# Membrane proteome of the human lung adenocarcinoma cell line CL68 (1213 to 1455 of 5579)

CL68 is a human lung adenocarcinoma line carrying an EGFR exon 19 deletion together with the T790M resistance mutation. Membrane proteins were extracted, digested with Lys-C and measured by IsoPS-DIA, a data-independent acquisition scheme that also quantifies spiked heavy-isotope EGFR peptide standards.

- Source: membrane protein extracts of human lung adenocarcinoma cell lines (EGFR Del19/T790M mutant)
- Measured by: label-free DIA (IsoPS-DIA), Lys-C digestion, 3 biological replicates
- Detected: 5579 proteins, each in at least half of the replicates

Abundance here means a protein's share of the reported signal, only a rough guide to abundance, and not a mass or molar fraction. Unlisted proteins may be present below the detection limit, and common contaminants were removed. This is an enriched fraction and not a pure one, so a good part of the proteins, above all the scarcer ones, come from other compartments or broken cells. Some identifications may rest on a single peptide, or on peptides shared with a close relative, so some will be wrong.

| Symbol | Amount (ppm) | Usual location |
| --- | --- | --- |
| SLC7A11 | 96 | cell membrane and cell projection |
| MET | 96 | membrane and secreted |
| NDUFB5 | 96 | mitochondrion |
| CAT | 95 | peroxisome |
| SNTB1 | 95 | cell membrane and sarcolemma |
| PLSCR1 | 95 | cell membrane and nucleus |
| MMP15 | 95 | membrane |
| SLC38A10 | 95 | membrane |
| EEA1 | 94 | cytoplasm and early endosome membrane |
| ERN1 | 94 | endoplasmic reticulum |
| HSPB1 | 94 | cytoplasm and nucleus |
| SMC3 | 94 | nucleus and chromosome |
| MT-ND4 | 94 | mitochondrion |
| DSP | 93 | cell junction and desmosome |
| SNRNP70 | 93 | nucleus and nucleoplasm |
| JAGN1 | 93 | endoplasmic reticulum |
| CTDSP1 | 93 | nucleus |
| GCN1 | 93 | cytoplasm |
| SLC6A8 | 93 | cell membrane and apical cell membrane |
| P2RX4 | 93 | cell membrane and lysosome |
| MYL6 | 93 |  |
| HNRNPC | 93 | nucleus |
| PFKL | 93 | cytoplasm |
| SNRPD2 | 92 | cytoplasm and cytosol |
| NUP155 | 92 | nucleus and nuclear pore complex |
| EIF2AK3 | 92 | endoplasmic reticulum |
| TSPAN9 | 92 | membrane |
| PIGG | 92 | endoplasmic reticulum |
| FUCA1 | 92 | lysosome |
| PPP2R1A | 92 | cytoplasm and nucleus |
| TMEM120A | 92 | cell membrane and nucleus |
| SDHC | 91 | mitochondrion |
| POMK | 91 | endoplasmic reticulum |
| MRPS7 | 91 | mitochondrion |
| NCAM1 | 91 | cell membrane and secreted |
| DAAM1 | 91 | cytoplasm and cytoskeleton |
| SLC39A7 | 91 | endoplasmic reticulum and Golgi |
| ARL13B | 91 | cell projection and cilium membrane |
| RAB31 | 91 | Golgi and early endosome |
| TMEM109 | 91 | nucleus and endoplasmic reticulum |
| MBOAT1 | 91 | endoplasmic reticulum |
| ARMCX3 | 91 | mitochondrion and cytoplasm |
| STXBP2 | 91 |  |
| DAP3 | 91 | mitochondrion |
| GPR108 | 91 | Golgi |
| ACADVL | 91 | mitochondrion |
| EPRS1 | 91 | cytoplasm and cytosol |
| DHX15 | 91 | nucleus and nucleolus |
| GLB1L2 | 90 | secreted |
| DMAC2L | 90 | mitochondrion |
| NDC1 | 90 | nucleus and nuclear pore complex |
| ODR4 | 90 | membrane |
| FLVCR2 | 90 | cell membrane and mitochondrion |
| CD38 | 90 | cell surface and membrane |
| GATD3 | 89 | mitochondrion |
| ALG14 | 89 | endoplasmic reticulum |
| TRAP1 | 89 | mitochondrion |
| SMIM15 | 89 | membrane |
| MACF1 | 89 | cytoplasm and cytoskeleton |
| PRPF40A | 89 | nucleus |
| OPA3 | 89 | mitochondrion |
| GGT7 | 89 | membrane |
| ATP9B | 89 | Golgi |
| RARS1 | 89 | cytoplasm and cytosol |
| DDX6 | 89 | cytoplasm and p-body |
| SCO1 | 88 | mitochondrion |
| SEMA4B | 88 | membrane |
| DARS1 | 88 | cytoplasm and cytosol |
| SUPT16H | 88 | nucleus and chromosome |
| IARS1 | 88 | cytoplasm and cytosol |
| F2R | 88 | cell membrane |
| LLPH | 87 | nucleus and nucleolus |
| NDUFB4 | 87 | mitochondrion |
| YARS2 | 87 | mitochondrion |
| DSG2 | 87 | cell membrane and cell junction |
| MCTP2 | 87 | membrane |
| STS | 87 | cytoplasmic vesicle and secretory vesicle |
| SORCS2 | 87 | cell membrane and cell projection |
| VCL | 87 | cell membrane and cell junction |
| SDF2 | 87 | secreted |
| ATP6AP1 | 87 | endoplasmic reticulum and cytoplasmic vesicle |
| SYVN1 | 87 | endoplasmic reticulum |
| U2AF2 | 87 | nucleus |
| TMPO | 86 | nucleus and cytoplasm |
| BLTP2 | 86 | cell membrane and endoplasmic reticulum |
| PODXL | 86 | apical cell membrane and cell projection |
| NUMA1 | 86 | nucleus and nucleoplasm |
| SYNCRIP | 86 | cytoplasm and microsome |
| MRPL22 | 86 | mitochondrion |
| HSDL2 | 86 | peroxisome and mitochondrion |
| GSN | 86 | cytoplasm and cytoskeleton |
| SLC7A1 | 86 | cell membrane |
| HEXB | 85 | lysosome and cytoplasmic vesicle |
| TIMM44 | 85 | mitochondrion |
| FNDC3B | 85 | membrane |
| IDH3A | 85 | mitochondrion |
| ELOVL6 | 85 | endoplasmic reticulum |
| ARSD | 85 | lysosome |
| EPHA4 | 84 | cell membrane and cell projection |
| TMT1B | 84 | endoplasmic reticulum and lipid droplet |
| PLK4 | 84 | cytoplasm and cytoskeleton |
| ST14 | 84 | membrane |
| MSH2 | 84 | nucleus and chromosome |
| HSD17B4 | 84 | peroxisome |
| RPL35 | 84 | cytoplasm |
| GPR89A/GPR89B | 84 | Golgi |
| MAVS | 84 | mitochondrion and peroxisome |
| MRPL50 | 84 | mitochondrion |
| RPS15 | 84 | cytoplasm |
| UBA1 | 84 | cytoplasm and mitochondrion |
| SF3A3 | 84 | nucleus |
| NAT14 | 83 | membrane |
| SLC8B1 | 83 | mitochondrion |
| PIGA | 83 | endoplasmic reticulum |
| CAP1 | 83 | cell membrane |
| ENPP1 | 83 | cell membrane and basolateral cell membrane |
| PPL | 83 | cell junction and desmosome |
| CRLF1 | 83 | secreted |
| CCDC51 | 83 | mitochondrion |
| PTDSS1 | 83 | endoplasmic reticulum |
| MRPL53 | 83 | mitochondrion |
| SEC14L2 | 83 | cytoplasm and nucleus |
| DDX24 | 83 | cytoplasm and nucleus |
| ENTPD6 | 82 | Golgi and secreted |
| BZW2 | 82 | cytoplasm |
| CLPX | 82 | mitochondrion |
| MBLAC2 | 82 | endoplasmic reticulum and cell membrane |
| ANO5 | 82 | endoplasmic reticulum and cell membrane |
| COL15A1 | 82 | secreted and extracellular space |
| TUBA3C/TUBA3D | 82 | cytoplasm and cytoskeleton |
| AP1G1 | 82 | Golgi and cytoplasmic vesicle |
| NDUFA11 | 81 | mitochondrion |
| GCAT | 81 | mitochondrion and nucleus |
| GLCE | 81 | Golgi |
| PSME1 | 81 |  |
| PABPC1 | 81 | cytoplasm and stress granule |
| STX7 | 81 | early endosome membrane |
| EIF3A | 81 | cytoplasm |
| BAG2 | 81 |  |
| MT-ND2 | 81 | mitochondrion |
| ACADM | 81 | mitochondrion |
| MT-ND1 | 81 | mitochondrion |
| PBK | 81 |  |
| SMC1A | 80 | nucleus and chromosome |
| SRSF3 | 80 | nucleus and cytoplasm |
| AUP1 | 80 | endoplasmic reticulum and lipid droplet |
| BCHE | 80 | secreted |
| PTPRF | 80 | membrane |
| GOLGA5 | 80 | Golgi |
| IGSF8 | 80 | cell membrane |
| SLIRP | 80 | mitochondrion and nucleus |
| MYO10 | 79 | cytoplasm and cytosol |
| DTYMK | 79 |  |
| SLC5A1 | 79 | apical cell membrane |
| ZDHHC7 | 79 | Golgi |
| TST | 79 | mitochondrion |
| KCT2 | 79 | membrane |
| RELL1 | 79 | cell membrane |
| PEX16 | 79 | peroxisome |
| SLC44A1 | 78 | cell membrane and mitochondrion |
| TSPAN3 | 78 | membrane |
| LRRC8C | 78 | cell membrane and endoplasmic reticulum |
| PTPRE | 78 | cell membrane and cytoplasm |
| SLC23A2 | 78 | cell membrane |
| HNRNPA3 | 78 | nucleus |
| TGFBR2 | 78 | cell membrane and membrane raft |
| FRK | 78 | cytoplasm and nucleus |
| EPHX4 | 78 | membrane |
| APLP2 | 78 | cell membrane and nucleus |
| SYT7 | 78 | cell membrane and presynaptic cell membrane |
| GGH | 78 | secreted and extracellular space |
| NIPA2 | 78 | cell membrane and early endosome |
| COPG1 | 78 | cytoplasm and Golgi |
| RCN1 | 78 | endoplasmic reticulum |
| ETHE1 | 78 | cytoplasm and nucleus |
| RGS19 | 78 | membrane |
| RBMX | 77 | nucleus |
| NHS | 77 | apical cell membrane and cell projection |
| EIF2S2 | 77 | cytoplasm and cytosol |
| EPHB4 | 77 | cell membrane |
| BRIX1 | 77 | nucleus and nucleolus |
| CCDC90B | 77 | mitochondrion |
| PSMA3 | 76 | cytoplasm and nucleus |
| ADPGK | 76 | secreted |
| IGF2BP3 | 76 | nucleus and cytoplasm |
| ARF4 | 76 | Golgi and membrane |
| TWNK | 76 | mitochondrion |
| DDX1 | 76 | nucleus and cytoplasm |
| HLA-DRA | 76 | cell membrane and endoplasmic reticulum |
| RGS20 | 76 | membrane and nucleus |
| ANXA5 | 76 |  |
| SEL1L | 76 | endoplasmic reticulum |
| ERH | 76 | nucleus |
| PDCD6IP | 76 | cytoplasm and cytosol |
| NHERF1 | 76 | cytoplasm and apical cell membrane |
| PC | 76 | mitochondrion |
| LAP3 | 75 | cytoplasm |
| SLC20A2 | 75 | cell membrane and apical cell membrane |
| TALDO1 | 75 | nucleus and cytoplasm |
| S100A14 | 75 | cytoplasm |
| RHOG | 75 | cell membrane |
| MTHFD2 | 75 | mitochondrion |
| DHX30 | 75 | cytoplasm and mitochondrion |
| TOMM40L | 75 | mitochondrion |
| FAM210A | 75 | membrane and mitochondrion |
| GNAO1 | 75 | cell membrane and membrane |
| SDR16C5 | 75 | endoplasmic reticulum |
| DBN1 | 74 | cytoplasm and cell projection |
| BNIP3 | 74 | mitochondrion |
| SLC38A5 | 74 | cell membrane |
| DGKE | 74 | membrane and cytoplasm |
| SF3B2 | 74 | nucleus |
| DEK | 74 | nucleus |
| API5 | 74 | nucleus and cytoplasm |
| ARV1 | 74 | endoplasmic reticulum |
| TDRKH | 74 | cytoplasm and mitochondrion |
| ENC1 | 74 | nucleus and cytoplasm |
| ATL1 | 74 | endoplasmic reticulum and Golgi |
| IER3IP1 | 74 | endoplasmic reticulum |
| SLC43A3 | 74 | basolateral cell membrane |
| MCUB | 74 | mitochondrion |
| SLC35B1 | 74 | endoplasmic reticulum |
| CYP27A1 | 73 | mitochondrion |
| BAIAP2 | 73 | cytoplasm and membrane |
| PRKCA | 73 | cytoplasm and cell membrane |
| GRAMD4 | 73 | mitochondrion and endoplasmic reticulum |
| ITGA4 | 73 | membrane |
| SLC25A25 | 73 | mitochondrion |
| MT-CO3 | 73 | mitochondrion |
| VTI1B | 73 | early endosome membrane and late endosome membrane |
| AP1B1 | 73 | Golgi and cytoplasmic vesicle |
| M6PR | 73 | lysosome |
| EMB | 73 | cell membrane and synapse |
| LDAF1 | 73 | endoplasmic reticulum and lipid droplet |
| ZDHHC3 | 73 | Golgi |
| PAM16 | 73 | mitochondrion |
| B3GAT3 | 73 | Golgi |
| TAGLN2 | 73 |  |
| ANXA4 | 73 | zymogen granule membrane |
| CCDC167 | 73 | membrane |
| CDH2 | 72 | cell membrane and sarcolemma |
| FAHD1 | 72 | mitochondrion and cytoplasm |
| PYGL | 72 | cytoplasm and cytosol |